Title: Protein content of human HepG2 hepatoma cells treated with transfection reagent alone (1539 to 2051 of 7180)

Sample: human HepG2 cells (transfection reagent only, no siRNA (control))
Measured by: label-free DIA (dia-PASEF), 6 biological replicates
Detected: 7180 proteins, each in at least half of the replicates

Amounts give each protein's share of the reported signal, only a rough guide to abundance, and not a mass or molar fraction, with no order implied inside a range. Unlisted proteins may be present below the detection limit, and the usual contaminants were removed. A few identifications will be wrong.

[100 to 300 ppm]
ATP-binding cassette sub-family B member 10, mitochondrial (ABCB10)
ATP-binding cassette sub-family E member 1 (ABCE1)
Acyl-coenzyme A thioesterase 2, mitochondrial (ACOT2)
Long-chain-fatty-acid--CoA ligase 1 (ACSL1)
Acetyl-coenzyme A synthetase 2-like, mitochondrial (ACSS1)
Disintegrin and metalloproteinase domain-containing protein 10 (ADAM10)
Alpha-adducin (ADD1)
Alcohol dehydrogenase 6 (ADH6)
Adenylosuccinate lyase (ADSL)
Afadin (AFDN)
N(4)-(beta-N-acetylglucosaminyl)-L-asparaginase (AGA)
Arf-GAP domain and FG repeat-containing protein 1 (AGFG1)
Ferroptosis suppressor protein 1 (AIFM2)
Aldo-keto reductase family 1 member C3 (AKR1C3)
Fructose-bisphosphate aldolase C (ALDOC)
Aminomethyltransferase, mitochondrial (AMT)
AP-2 complex subunit sigma (AP2S1)
Amyloid beta precursor like protein 2 (APLP2)
ADP-ribosylation factor 5 (ARF5)
ADP-ribosylation factor 6 (ARF6)
Arginine and glutamate-rich protein 1 (ARGLU1)
ADP-ribosylation factor-like protein 1 (ARL1)
PRA1 family protein 3 (ARL6IP5)
Arylsulfatase L (ARSL)
Tether containing UBX domain for GLUT4 (ASPSCR1)
Copper transport protein ATOX1 (ATOX1)
Small ribosomal subunit protein mS38 (AURKAIP1)
Tyrosine-protein kinase BAZ1B (BAZ1B)
Calpastatin (CAST)
Carbonyl reductase [NADPH] 1 (CBR1)
Coiled-coil domain-containing protein 124 (CCDC124)
Charged multivesicular body protein 4a (CHMP4A)
Cholinephosphotransferase 1 (CHPT1)
Mitochondrial disaggregase (CLPB)
Putative lipid scramblase CLPTM1 (CLPTM1)
Coactosin-like protein (COTL1)
Cleavage stimulation factor subunit 1 (CSTF1)
Cytoplasmic FMR1-interacting protein 1 (CYFIP1)
ATP-dependent RNA helicase DDX24 (DDX24)
Probable ATP-dependent RNA helicase DDX56 (DDX56)
Probable ATP-dependent RNA helicase DDX6 (DDX6)
Dihydrofolate reductase (DHFR)
Dehydrogenase/reductase SDR family member 1 (DHRS1)
Protein diaphanous homolog 1 (DIAPH1)
DnaJ homolog subfamily C member 7 (DNAJC7)
Dual specificity protein phosphatase 9 (DUSP9)
EH domain-containing protein 1 (EHD1)
Eukaryotic translation initiation factor 1 (EIF1)
Elongin-B (ELOB)
Endoplasmic reticulum membrane protein complex subunit 7 (EMC7)
Epiplakin (EPPK1)
ESF1 homolog (ESF1)
Exosome complex component RRP46 (EXOSC5)
Exosome complex component MTR3 (EXOSC6)
Acyl-CoA 6-desaturase (FADS2)
Soluble lamin-associated protein of 75 kDa (FAM169A)
Protein FAM98A (FAM98A)
FAST kinase domain-containing protein 5, mitochondrial (FASTKD5)
Adrenodoxin, mitochondrial (FDX1)
FAD-dependent oxidoreductase domain-containing protein 1 (FOXRED1)
Frataxin, mitochondrial (FXN)
Glutamine amidotransferase-like class 1 domain-containing protein 3, mitochondrial (GATD3)
Glycine cleavage system H protein, mitochondrial (GCSH)
Glutathione hydrolase 1 proenzyme (GGT1)
Beta-galactosidase (GLB1)
Guanine nucleotide-binding protein G(s) subunit alpha isoforms XLas (GNAS)
Vesicle transport protein GOT1B (GOLT1B)
Golgi SNAP receptor complex member 2 (GOSR2)
Growth factor receptor-bound protein 2 (GRB2)
Eukaryotic peptide chain release factor GTP-binding subunit ERF3B (GSPT2)
General transcription factor 3C polypeptide 5 (GTF3C5)
Beta-hexosaminidase subunit alpha (HEXA)
Hepatocyte growth factor-regulated tyrosine kinase substrate (HGS)
Non-histone chromosomal protein HMG-14 (HMGN1)
Heparan sulfate 2-O-sulfotransferase 1 (HS2ST1)
Inactive hydroxysteroid dehydrogenase-like protein 1 (HSDL1)
Iron-sulfur cluster assembly factor IBA57, mitochondrial (IBA57)
Inhibitor of nuclear factor kappa-B kinase-interacting protein (IKBIP)
Inverted formin-2 (INF2)
Inositol-3-phosphate synthase 1 (ISYNA1)
Inosine triphosphate pyrophosphatase (ITPA)
Importin subunit alpha-7 (KPNA6)
Laminin subunit gamma-1 (LAMC1)
Ragulator complex protein LAMTOR1 (LAMTOR1)
Leucine--tRNA ligase, mitochondrial (LARS2)
Lysocardiolipin acyltransferase 1 (LCLAT1)
Protein lin-7 homolog C (LIN7C)
Lysosomal acid lipase/cholesteryl ester hydrolase (LIPA)
Prolow-density lipoprotein receptor-related protein 1 (LRP1)
Lipolysis-stimulated lipoprotein receptor (LSR)
Melanoma-associated antigen D2 (MAGED2)
Mesencephalic astrocyte-derived neurotrophic factor (MANF)
Methionine adenosyltransferase 2 subunit beta (MAT2B)
Microfibrillar-associated protein 1 (MFAP1)
Mitochondrial genome maintenance exonuclease 1 (MGME1)
Microsomal glutathione S-transferase 1 (MGST1)
Proliferation marker protein Ki-67 (MKI67)
Large ribosomal subunit protein uL14m (MRPL14)
Large ribosomal subunit protein uL16m (MRPL16)
Large ribosomal subunit protein bL21m (MRPL21)
Large ribosomal subunit protein mL37 (MRPL37)
Large ribosomal subunit protein uL4m (MRPL4)
Large ribosomal subunit protein mL50 (MRPL50)
Large ribosomal subunit protein mL53 (MRPL53)
Large ribosomal subunit protein mL54 (MRPL54)
Small ribosomal subunit protein bS16m (MRPS16)
Small ribosomal subunit protein mS34 (MRPS34)
DNA mismatch repair protein Msh6 (MSH6)
Cytochrome c oxidase subunit 1 (MT-CO1)
N-alpha-acetyltransferase 10 (NAA10)
N-alpha-acetyltransferase 15, NatA auxiliary subunit (NAA15)
Nuclear cap-binding protein subunit 1 (NCBP1)
NADH dehydrogenase [ubiquinone] 1 alpha subcomplex subunit 6 (NDUFA6)
NADH dehydrogenase [ubiquinone] 1 beta subcomplex subunit 6 (NDUFB6)
NADH dehydrogenase [ubiquinone] iron-sulfur protein 3, mitochondrial (NDUFS3)
Protein NipSnap homolog 2 (NIPSNAP2)
Nucleolar complex protein 3 homolog (NOC3L)
Nucleolar protein 14 (NOP14)
Nucleolar protein 16 (NOP16)
NPC intracellular cholesterol transporter 2 (NPC2)
Cytosolic Fe-S cluster assembly factor NUBP2 (NUBP2)
NudC domain-containing protein 2 (NUDCD2)
Nuclear mitotic apparatus protein 1 (NUMA1)
Nuclear pore complex protein Nup133 (NUP133)
Nuclear pore complex protein Nup153 (NUP153)
Nuclear pore complex protein Nup160 (NUP160)
Nuclear pore complex protein Nup214 (NUP214)
Nuclear pore complex protein Nup50 (NUP50)
Prolyl 4-hydroxylase subunit alpha-2 (P4HA2)
Protein kinase C and casein kinase substrate in neurons protein 3 (PACSIN3)
Platelet-activating factor acetylhydrolase IB subunit beta (PAFAH1B1)
Platelet-activating factor acetylhydrolase IB subunit alpha1 (PAFAH1B3)
p21-activated protein kinase-interacting protein 1 (PAK1IP1)
2',5'-phosphodiesterase 12 (PDE12)
Peptide deformylase, mitochondrial (PDF)
Prefoldin subunit 1 (PFDN1)
ATP-dependent 6-phosphofructokinase, liver type (PFKL)
6-phosphogluconolactonase (PGLS)
Phosphopentomutase (PGM2)
Phosphorylase b kinase regulatory subunit alpha, liver isoform (PHKA2)
Phosphatidylinositol 5-phosphate 4-kinase type-2 alpha (PIP4K2A)
Pirin (PIR)
Putative phospholipase B-like 2 (PLBD2)
1-phosphatidylinositol 4,5-bisphosphate phosphodiesterase gamma-1 (PLCG1)
Procollagen-lysine,2-oxoglutarate 5-dioxygenase 2 (PLOD2)
Purine nucleoside phosphorylase (PNP)
DNA polymerase epsilon subunit 3 (POLE3)
DNA-directed RNA polymerase II subunit RPB2 (POLR2B)
Amidophosphoribosyltransferase (PPAT)
Periphilin-1 (PPHLN1)
Serine/threonine-protein phosphatase 2A 56 kDa regulatory subunit delta isoform (PPP2R5D)
cAMP-dependent protein kinase catalytic subunit alpha (PRKACA)
Major prion protein (PRNP)
Protein PRRC1 (PRRC1)
PC4 and SFRS1-interacting protein (PSIP1)
Proteasome subunit beta type-3 (PSMB3)
Polypyrimidine tract-binding protein 3 (PTBP3)
Periodic tryptophan protein 2 homolog (PWP2)
Glycogen phosphorylase, liver form (PYGL)
DNA repair protein RAD50 (RAD50)
Ras-related protein Rap-1b (RAP1B)
Serine hydrolase RBBP9 (RBBP9)
RNA-binding protein 10 (RBM10)
Splicing factor 45 (RBM17)
RNA-binding protein 42 (RBM42)
Retinol dehydrogenase 11 (RDH11)
ATP-dependent DNA helicase Q1 (RECQL)
Replication factor C subunit 4 (RFC4)
Mitochondrial Rho GTPase 2 (RHOT2)
E3 ubiquitin-protein ligase RING1 (RING1)
Rho-associated protein kinase 2 (ROCK2)
Ribosomal protein uL30-like (RPL7L1)
Regulation of nuclear pre-mRNA domain-containing protein 1B (RPRD1B)
Ribonucleoside-diphosphate reductase large subunit (RRM1)
Ribonucleoside-diphosphate reductase subunit M2 (RRM2)
RRP15-like protein (RRP15)
Serine--tRNA ligase, mitochondrial (SARS2)
Spliceosome associated factor 3, U4/U6 recycling protein (SART3)
Lysosome membrane protein 2 (SCARB2)
Stromal cell-derived factor 2 (SDF2)
Signal peptidase complex catalytic subunit SEC11A (SEC11A)
Paired amphipathic helix protein Sin3a (SIN3A)
SAFB-like transcription modulator (SLTM)
Structural maintenance of chromosomes protein 3 (SMC3)
Synaptosomal-associated protein 23 (SNAP23)
Proto-oncogene tyrosine-protein kinase Src (SRC)
SRSF protein kinase 1 (SRPK1)
Surfeit locus protein 6 (SURF6)
Translational activator of cytochrome c oxidase 1 (TACO1)
Transducin beta-like protein 3 (TBL3)
Transcription elongation factor A protein 3 (TCEA3)
Cytotoxic granule associated RNA binding protein TIA1 (TIA1)
Mitochondrial import inner membrane translocase subunit Tim23 (TIMM23)
Tight junction protein 1 (TJP1)
Protein disulfide-isomerase TMX3 (TMX3)
Ubiquitin-associated protein 2-like (UBAP2L)
Ubiquitin-conjugating enzyme E2 variant 2 (UBE2V2)
Ubiquitin-conjugating enzyme E2 Z (UBE2Z)
Ubiquitin carboxyl-terminal hydrolase isozyme L5 (UCHL5)
General vesicular transport factor p115 (USO1)
Ubiquitin carboxyl-terminal hydrolase 39 (USP39)
Ubiquitin carboxyl-terminal hydrolase 8 (USP8)
U3 small nucleolar RNA-associated protein 15 homolog (UTP15)
U3 small nucleolar RNA-associated protein 4 homolog (UTP4)
Vacuolar protein sorting-associated protein VTA1 homolog (VTA1)
von Willebrand factor A domain-containing protein 8 (VWA8)
Exportin-5 (XPO5)
Tyrosine--tRNA ligase, mitochondrial (YARS2)
YLP motif-containing protein 1 (YLPM1)
ATP-dependent zinc metalloprotease YME1L1 (YME1L1)
YTH domain-containing family protein 2 (YTHDF2)
Zinc finger CCCH domain-containing protein 15 (ZC3H15)
Zinc finger CCHC domain-containing protein 3 (ZCCHC3)

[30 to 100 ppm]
Angio-associated migratory cell protein (AAMP)
Protein AATF (AATF)
ATP-dependent translocase ABCB1 (ABCB1)
Bile salt export pump (ABCB11)
ATP-binding cassette sub-family C member 2 (ABCC2)
Palmitoyl-protein thioesterase ABHD10, mitochondrial (ABHD10)
Putative protein-lysine deacylase ABHD14B (ABHD14B)
Short-chain specific acyl-CoA dehydrogenase, mitochondrial (ACADS)
Golgi resident protein GCP60 (ACBD3)
Cytoplasmic aconitate hydratase (ACO1)
Adipose-secreted signaling protein (ADISSP)
Aldehyde dehydrogenase family 16 member A1 (ALDH16A1)
RNA demethylase ALKBH5 (ALKBH5)
AMP deaminase 2 (AMPD2)
AP-3 complex subunit beta-1 (AP3B1)
Apolipoprotein L2 (APOL2)
Arfaptin-1 (ARFIP1)
Actin-related protein 2/3 complex subunit 1A (ARPC1A)
Arylsulfatase B (ARSB)
V-type proton ATPase subunit S1 (ATP6AP1)
V-type proton ATPase subunit F (ATP6V1F)
V-type proton ATPase subunit G 1 (ATP6V1G1)
Lys-63-specific deubiquitinase BRCC36 (BRCC3)
Bystin (BYSL)
Complement C4-A (C4A)
UPF0598 protein C8orf82 (C8orf82)
Cell adhesion molecule 1 (CADM1)
Adenylyl cyclase-associated protein 2 (CAP2)
Calpain small subunit 1 (CAPNS1)
Coiled-coil domain-containing protein 137 (CCDC137)
Coiled-coil domain-containing protein 50 (CCDC50)
CD2-associated protein (CD2AP)
Parafibromin (CDC73)
Cyclin-dependent kinase 11B (CDK11B)
Cilia- and flagella-associated protein 20 (CFAP20)
Cytoskeleton-associated protein 5 (CKAP5)
Chloride channel CLIC-like protein 1 (CLCC1)
Methylosome subunit pICln (CLNS1A)
Carboxymethylenebutenolidase homolog (CMBL)
COX assembly mitochondrial protein homolog (CMC1)
Cap-specific mRNA (nucleoside-2'-O-)-methyltransferase 1 (CMTR1)
Coatomer subunit epsilon (COPE)
Coronin-2A (CORO2A)
Cytochrome c oxidase subunit 7A2, mitochondrial (COX7A2)
Cytochrome c oxidase subunit 7B, mitochondrial (COX7B)
Cleavage and polyadenylation specificity factor subunit 1 (CPSF1)
Cleavage and polyadenylation specificity factor subunit 2 (CPSF2)
Cysteine-rich protein 1 (CRIP1)
Casein kinase I isoform alpha (CSNK1A1)
Cleavage stimulation factor subunit 3 (CSTF3)
C-terminal-binding protein 1 (CTBP1)
Beta-catenin-like protein 1 (CTNNBL1)
Cullin-2 (CUL2)
Cullin-3 (CUL3)
Cytochrome c1, heme protein, mitochondrial (CYC1)
Death-associated protein 1 (DAP)
Aspartate--tRNA ligase, mitochondrial (DARS2)
DDB1- and CUL4-associated factor 13 (DCAF13)
Dynactin subunit 1 (DCTN1)
dCTP pyrophosphatase 1 (DCTPP1)
Protein DDI1 homolog 2 (DDI2)
ATP-dependent RNA helicase DDX50 (DDX50)
ATP-dependent RNA helicase DDX54 (DDX54)
Dehydrogenase/reductase SDR family member 4 (DHRS4)
Disks large homolog 1 (DLG1)
DnaJ homolog subfamily C member 11 (DNAJC11)
Dynamin-2 (DNM2)
DNA (cytosine-5)-methyltransferase 1 (DNMT1)
Dr1-associated corepressor (DRAP1)
Cytoplasmic dynein 1 intermediate chain 2 (DYNC1I2)
Cytoplasmic dynein 1 light intermediate chain 1 (DYNC1LI1)
Cytoplasmic dynein 1 light intermediate chain 2 (DYNC1LI2)
Dynein light chain roadblock-type 1 (DYNLRB1)
Nondiscriminating glutamyl-tRNA synthetase EARS2, mitochondrial (EARS2)
Early endosome antigen 1 (EEA1)
Interferon-induced, double-stranded RNA-activated protein kinase (EIF2AK2)
Translation initiation factor eIF2B subunit delta (EIF2B4)
Elongin-C (ELOC)
Elongator complex protein 1 (ELP1)
ER membrane protein complex subunit 3 (EMC3)
Gamma-enolase (ENO2)
Ectonucleotide pyrophosphatase/phosphodiesterase family member 1 (ENPP1)
Alpha-endosulfine (ENSA)
Endoplasmic reticulum-Golgi intermediate compartment protein 1 (ERGIC1)
Endoplasmic reticulum-Golgi intermediate compartment protein 3 (ERGIC3)
Exosome complex component CSL4 (EXOSC1)
Exosome complex component RRP41 (EXOSC4)
FAS-associated factor 2 (FAF2)
Oxaloacetate tautomerase FAHD2A, mitochondrial (FAHD2A)
F-box only protein 2 (FBXO2)
Peptidyl-prolyl cis-trans isomerase FKBP5 (FKBP5)
Flotillin-2 (FLOT2)
Fibronectin type III domain-containing protein 3B (FNDC3B)
FUN14 domain-containing protein 2 (FUNDC2)
Large ribosomal subunit protein mL64 (GADD45GIP1)
Transcriptional repressor p66-alpha (GATAD2A)
Glutamate--cysteine ligase regulatory subunit (GCLM)
Gem-associated protein 5 (GEMIN5)
ATPase GET3 (GET3)
Golgi to ER traffic protein 4 homolog (GET4)
Vitamin K-dependent gamma-carboxylase (GGCX)
GRB10-interacting GYF protein 2 (GIGYF2)
Mannose-1-phosphate guanylyltransferase catalytic subunit beta (GMPPB)
Guanine nucleotide-binding protein subunit alpha-11 (GNA11)
Guanine nucleotide-binding protein subunit alpha-13 (GNA13)
Glucosamine-6-phosphate deaminase 1 (GNPDA1)
Golgi-associated PDZ and coiled-coil motif-containing protein (GOPC)
G-patch domain and KOW motifs-containing protein (GPKOW)
Glyoxylate reductase/hydroxypyruvate reductase (GRHPR)
Glutamate-rich WD repeat-containing protein 1 (GRWD1)
General transcription factor IIF subunit 2 (GTF2F2)
General transcription factor 3C polypeptide 1 (GTF3C1)
Hydroxyacylglutathione hydrolase, mitochondrial (HAGH)
Heme-binding protein 2 (HEBP2)
Protein HEXIM1 (HEXIM1)
3-hydroxyisobutyryl-CoA hydrolase, mitochondrial (HIBCH)
Hexokinase HKDC1 (HKDC1)
Heme oxygenase 1 (HMOX1)
Heme oxygenase 2 (HMOX2)
Heterogeneous nuclear ribonucleoprotein H2 (HNRNPH2)
(3R)-3-hydroxyacyl-CoA dehydrogenase (HSD17B8)
Heat shock 70 kDa protein 4L (HSPA4L)
Isopentenyl-diphosphate Delta-isomerase 1 (IDI1)
Insulin-like growth factor-binding protein 1 (IGFBP1)
Immunoglobulin superfamily member 1 (IGSF1)
Integrin-linked kinase-associated serine/threonine phosphatase 2C (ILKAP)
Interferon regulatory factor 2-binding protein 2 (IRF2BP2)
Isochorismatase domain-containing protein 1 (ISOC1)
Integrin alpha-2 (ITGA2)
KN motif and ankyrin repeat domain-containing protein 2 (KANK2)
Uncharacterized protein KIAA2013 (KIAA2013)
Kinesin-like protein KIF2C (KIF2C)
Glutathione S-transferase LANCL1 (LANCL1)
La-related protein 4 (LARP4)
LEM domain-containing protein 2 (LEMD2)
Mitochondrial proton/calcium exchanger protein (LETM1)
Endoplasmic reticulum junction formation protein lunapark (LNPK)
Lon protease homolog 2, peroxisomal (LONP2)
Protein LSM14 homolog B (LSM14B)
U6 snRNA-associated Sm-like protein LSm2 (LSM2)
Luc7-like protein 3 (LUC7L3)
Acyl-protein thioesterase 2 (LYPLA2)
Mitotic spindle assembly checkpoint protein MAD2A (MAD2L1)
Protein MAL2 (MAL2)
Microtubule-associated protein RP/EB family member 2 (MAPRE2)
S-adenosylmethionine synthase isoform type-1 (MAT1A)
Malignant T-cell-amplified sequence 1 (MCTS1)
Methionine aminopeptidase 2 (METAP2)
Alpha-1,3-mannosyl-glycoprotein 2-beta-N-acetylglucosaminyltransferase (MGAT1)
Multiple inositol polyphosphate phosphatase 1 (MINPP1)
Methylmalonyl-CoA mutase, mitochondrial (MMUT)
U3 small nucleolar ribonucleoprotein protein MPP10 (MPHOSPH10)
Large ribosomal subunit protein bL17m (MRPL17)
Large ribosomal subunit protein uL3m (MRPL3)
Large ribosomal subunit protein uL30m (MRPL30)
Large ribosomal subunit protein mL43 (MRPL43)
Large ribosomal subunit protein mL46 (MRPL46)
Small ribosomal subunit protein uS12m (MRPS12)
Small ribosomal subunit protein mS40 (MRPS18B)
Small ribosomal subunit protein mS27 (MRPS27)
Large ribosomal subunit protein mL65 (MRPS30)
Small ribosomal subunit protein uS5m (MRPS5)
MYG1 exonuclease (MYG1)
Myosin light chain kinase, smooth muscle (MYLK)
Unconventional myosin-Ic (MYO1C)
N-alpha-acetyltransferase 25, NatB auxiliary subunit (NAA25)
Asparaginyl-tRNA synthetase (NARS2)
Nibrin (NBN)
Neutral cholesterol ester hydrolase 1 (NCEH1)
NADH dehydrogenase [ubiquinone] 1 alpha subcomplex subunit 2 (NDUFA2)
NADH dehydrogenase [ubiquinone] flavoprotein 3, mitochondrial (NDUFV3)
60S ribosome subunit biogenesis protein NIP7 homolog (NIP7)
Neurolysin, mitochondrial (NLN)
Nucleolar protein 10 (NOL10)
Neuroplastin (NPTN)
GTPase NRas (NRAS)
Sterol-4-alpha-carboxylate 3-dehydrogenase, decarboxylating (NSDHL)
FMR1-interacting protein NUFIP2 (NUFIP2)
Protein numb homolog (NUMB)
Nuclear pore complex protein Nup107 (NUP107)
Nuclear pore complex protein Nup205 (NUP205)
Nucleoporin Nup37 (NUP37)
Nucleoporin p54 (NUP54)
Nuclear pore glycoprotein p62 (NUP62)
Dynamin-like GTPase OPA1, mitochondrial (OPA1)
Ubiquitin thioesterase OTUB1 (OTUB1)
Prolyl 3-hydroxylase 1 (P3H1)
Partitioning defective 3 homolog (PARD3)
POZ-, AT hook-, and zinc finger-containing protein 1 (PATZ1)
Choline-phosphate cytidylyltransferase A (PCYT1A)
Programmed cell death protein 10 (PDCD10)
PDZ and LIM domain protein 5 (PDLIM5)
Peroxisomal trans-2-enoyl-CoA reductase (PECR)
Glycerol-3-phosphate phosphatase (PGP)
CDP-diacylglycerol--glycerol-3-phosphate 3-phosphatidyltransferase, mitochondrial (PGS1)
Peptidyl-prolyl cis-trans isomerase NIMA-interacting 4 (PIN4)
Phosphatidylinositol transfer protein beta isoform (PITPNB)
Pleckstrin homology domain-containing family A member 7 (PLEKHA7)
DNA-directed RNA polymerase I subunit RPA34 (POLR1G)
DNA-directed RNA polymerase II subunit RPB1 (POLR2A)
DNA-directed RNA polymerase II subunit RPB3 (POLR2C)
DNA-directed RNA polymerases I, II, and III subunit RPABC1 (POLR2E)
Suppressor of SWI4 1 homolog (PPAN)
Protein phosphatase 1 regulatory subunit 7 (PPP1R7)
U4/U6 small nuclear ribonucleoprotein Prp4 (PRPF4)
Protein PRRC2C (PRRC2C)
26S proteasome non-ATPase regulatory subunit 9 (PSMD9)
Proteasome assembly chaperone 1 (PSMG1)
Proteasome assembly chaperone 2 (PSMG2)
Small ribosomal subunit protein mS39 (PTCD3)
Peptidyl-tRNA hydrolase 2, mitochondrial (PTRH2)
Pumilio homolog 1 (PUM1)
Pseudouridylate synthase 7 homolog (PUS7)
Periodic tryptophan protein 1 homolog (PWP1)
Ras-related protein Rab-21 (RAB21)
Ras-related protein Rab-5A (RAB5A)
Ras-related protein Rab-5B (RAB5B)
Ras-related protein Ral-A (RALA)
Pre-mRNA-splicing factor RBM22 (RBM22)
RNA-binding protein 34 (RBM34)
RCC1-like G exchanging factor-like protein (RCC1L)
Receptor expression-enhancing protein 6 (REEP6)
Protein RER1 (RER1)
Replication factor C subunit 1 (RFC1)
Replication factor C subunit 2 (RFC2)
Replication factor C subunit 5 (RFC5)
Rho-related GTP-binding protein RhoB (RHOB)
Reactive oxygen species modulator 1 (ROMO1)
Ribonuclease P protein subunit p30 (RPP30)
Ras-related protein R-Ras2 (RRAS2)
Phosphatidylinositol-3-phosphatase SAC1 (SACM1L)
Scaffold attachment factor B2 (SAFB2)
Serine--tRNA ligase, cytoplasmic (SARS1)
Ribosome maturation protein SBDS (SBDS)
Secretory carrier-associated membrane protein 3 (SCAMP3)
Protein scribble homolog (SCRIB)
Secernin-1 (SCRN1)
Protein transport protein Sec16A (SEC16A)
Protein sel-1 homolog 1 (SEL1L)
Septin-11 (SEPTIN11)
Alpha-1-antichymotrypsin (SERPINA3)
Serpin B6 (SERPINB6)
Splicing factor 3B subunit 6 (SF3B6)
Small glutamine-rich tetratricopeptide repeat-containing protein alpha (SGTA)
Serine hydroxymethyltransferase, cytosolic (SHMT1)
Superkiller complex protein 8 (SKIC8)
Mitochondrial ornithine transporter 1 (SLC25A15)
Mitochondrial adenyl nucleotide antiporter SLC25A24 (SLC25A24)
Equilibrative nucleoside transporter 1 (SLC29A1)
Zinc transporter 7 (SLC30A7)
Zinc transporter SLC39A7 (SLC39A7)
STE20-like serine/threonine-protein kinase (SLK)
SWI/SNF-related matrix-associated actin-dependent regulator of chromatin subfamily A member 4 (SMARCA4)
SWI/SNF-related matrix-associated actin-dependent regulator of chromatin subfamily D member 2 (SMARCD2)
Structural maintenance of chromosomes protein 2 (SMC2)
Structural maintenance of chromosomes protein 4 (SMC4)
Survival of motor neuron-related-splicing factor 30 (SMNDC1)
Small nuclear ribonucleoprotein E (SNRPE)
Sorting nexin-3 (SNX3)
Serine/arginine-rich splicing factor 11 (SRSF11)
Protein SSXT (SS18)
Serine/threonine-protein kinase 24 (STK24)
Syntaxin-7 (STX7)
Inactive C-alpha-formylglycine-generating enzyme 2 (SUMF2)
SUN domain-containing protein 2 (SUN2)
Transcription elongation factor SPT6 (SUPT6H)
TAF6-like RNA polymerase II p300/CBP-associated factor-associated factor 65 kDa subunit 6L (TAF6L)
Transducin beta-like protein 2 (TBL2)
FAST kinase domain-containing protein 4 (TBRG4)
Protein-glutamine gamma-glutamyltransferase 2 (TGM2)
THO complex subunit 2 (THOC2)
THO complex subunit 3 (THOC3)
Thimet oligopeptidase (THOP1)
Transmembrane protein 263 (TMEM263)
Tropomodulin-3 (TMOD3)
Thioredoxin-related transmembrane protein 2 (TMX2)
Quinone oxidoreductase PIG3 (TP53I3)
Tripeptidyl-peptidase 1 (TPP1)
Tripeptidyl-peptidase 2 (TPP2)
Transcription intermediary factor 1-alpha (TRIM24)
tRNA methyltransferase 10 homolog C (TRMT10C)
Pre-rRNA-processing protein TSR1 homolog (TSR1)
Tetratricopeptide repeat protein 1 (TTC1)
Twinfilin-2 (TWF2)
Thioredoxin reductase 2, mitochondrial (TXNRD2)
Ubiquitin-like modifier-activating enzyme 5 (UBA5)
Protein unc-45 homolog A (UNC45A)
Ubiquitin carboxyl-terminal hydrolase 15 (USP15)
Probable U3 small nucleolar RNA-associated protein 11 (UTP11)
U3 small nucleolar RNA-associated protein 14 homolog A (UTP14A)
Utrophin (UTRN)
Vesicle-associated membrane protein 3 (VAMP3)
Vacuole membrane protein 1 (VMP1)
Vacuolar protein sorting-associated protein 29 (VPS29)
WD repeat-containing protein 26 (WDR26)
pre-mRNA 3' end processing protein WDR33 (WDR33)
WD repeat-containing protein 46 (WDR46)
WD repeat-containing protein 48 (WDR48)
WD repeat-containing protein 75 (WDR75)
Zinc finger CCCH domain-containing protein 14 (ZC3H14)